**GPD2 (Glycerol-3-phosphate dehydrogenase [NAD(+)] 2, mitochondrial) in Saccharomyces cerevisiae**

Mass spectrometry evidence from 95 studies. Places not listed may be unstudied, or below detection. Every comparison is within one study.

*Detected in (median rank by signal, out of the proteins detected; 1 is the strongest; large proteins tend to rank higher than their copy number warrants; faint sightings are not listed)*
- cultured cells | rank 560 of 3000 (82 studies, middle half 450 to 760)
- meiotic cells | rank 560 of 2600 (1 study)
- colonies | rank 1100 of 2500 (1 study)

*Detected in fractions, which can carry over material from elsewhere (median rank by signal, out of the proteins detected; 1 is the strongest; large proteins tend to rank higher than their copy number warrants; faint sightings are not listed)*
- cultured cells, cytosol | rank 280 of 2600 (1 study)
- cultured cells, soluble fraction | rank 380 of 2700 (3 studies, 310 to 470)
- cultured cells, 3,000 g pellet | rank 560 of 3900 (1 study)
- cultured cells, insoluble fraction | rank 510 of 3000 (2 studies, 470 to 550)
- cultured cells, 1,000 g pellet | rank 600 of 3900 (1 study)
- cultured cells, 24,000 g pellet | rank 560 of 3400 (1 study)
- cultured cells, 78,000 g pellet | rank 560 of 2800 (1 study)
- cultured cells, carbonate-washed membranes | rank 610 of 2900 (1 study)
- cultured cells, 12,000 g pellet | rank 690 of 3600 (1 study)
- cultured cells, 6,000 g pellet | rank 790 of 4000 (1 study)
- cultured cells, crude membranes | rank 760 of 3500 (1 study)
- cultured cells, nucleus | rank 790 of 3400 (2 studies, 640 to 950)
- cultured cells, vacuolar membrane | rank 700 of 2600 (1 study)
- cultured cells, mitochondria | rank 900 of 4100 (1 study)
- cultured cells, chromatin | rank 970 of 4600 (1 study)

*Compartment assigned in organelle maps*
- cytosol | yeast cells

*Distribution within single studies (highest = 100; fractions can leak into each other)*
- fractions of cultured cells: cytosol 100, 3,000 g pellet 58, 1,000 g pellet 49, 24,000 g pellet 33, down to 78,000 g pellet 27

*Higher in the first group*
- BY4741 yeast cells | NatA knockout vs wild type, both grown on glycerol | 1.6-fold (n=3)
- Saccharomyces cerevisiae cells | 42 °C for 60 min vs 25 °C, Hsf1-depleted Msn2/4-deleted cells | 2.1-fold (n=3)
- Saccharomyces cerevisiae anchor-away strain cells | 42 °C for 30 min vs 25 °C, Hsf1-depleted Msn2/4-deleted cells | 1.5-fold (n=3)
- sucrose gradient fractions of formaldehyde-crosslinked cytoplasmic extracts from Saccharomyces cerevisiae BY4741 cells | 0.45 mM H2O2 (15 min) vs untreated, monosome fraction | 4-fold (n=4)
- sucrose gradient fractions of formaldehyde-crosslinked cytoplasmic extracts from Saccharomyces cerevisiae BY4741 cells | 10 mM 3-AT (15 min) vs untreated, monosome fraction | 2.7-fold (n=4)
- Saccharomyces cerevisiae cells | 30 min recovery vs YPE growth, wild type | 1.6-fold (n=3)
- Saccharomyces cerevisiae cells | 2 h recovery vs YPE growth, wild type | 1.9-fold (n=3)
- clarified lysate of Saccharomyces cerevisiae BY4742 cells from log-phase culture | desiccated and rehydrated soluble fraction vs total lysate | 1.6-fold (n=3)

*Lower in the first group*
- soluble fraction of Saccharomyces cerevisiae cultures | 46 °C for 30 min vs 25 °C | 2-fold (n=3)
- Saccharomyces cerevisiae chemostat cultures at dilution rate 0.2 per hour | nitrogen limitation (C/N 30) vs carbon limitation | 1.6-fold (n=2)
- Saccharomyces cerevisiae chemostat cultures at dilution rate 0.2 per hour | nitrogen limitation (C/N 50) vs carbon limitation | 2-fold (n=2)
- Saccharomyces cerevisiae chemostat cultures at dilution rate 0.2 per hour | nitrogen limitation (C/N 115) vs carbon limitation | 1.8-fold (n=2)
- Saccharomyces cerevisiae BY4741 yeast cells | spe1 deletion vs wild type, both under 6 h nitrogen starvation | 1.6-fold (n=4)
- Saccharomyces cerevisiae cells | ethanol vs glucose as carbon source, wild type | 1.7-fold (n=4)
- haploid Saccharomyces cerevisiae cells grown in SCD medium | prior heat shock vs no heat shock, 1 h glucose starvation | 1.6-fold (n=4)

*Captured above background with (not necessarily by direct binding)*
- anti-FLAG pull-downs from lysed mitochondria of Saccharomyces cerevisiae | Phb2-FLAG pull-down vs untagged wild-type control, LDS elution | 2.9-fold (n=3)

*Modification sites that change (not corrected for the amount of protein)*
- S70 phosphorylation (P41911): Saccharomyces cerevisiae cells grown in SD medium | 8 days of starvation vs exponential growth, both untreated | 6.9-fold higher (n=3)
- S72 phosphorylation (P41911): Saccharomyces cerevisiae wild-type cells grown in synthetic dextrose complete medium | nitrogen starvation vs exponential growth, wild type | 2.4-fold lower (n=6)
- S75 phosphorylation (P41911): Saccharomyces cerevisiae cells grown in SD medium | 8 days of starvation vs exponential growth, both untreated | 43-fold lower (n=3)
- S75 phosphorylation (P41911): Saccharomyces cerevisiae BY4741 cells | starvation vs exponential growth | 3.5-fold lower (n=2)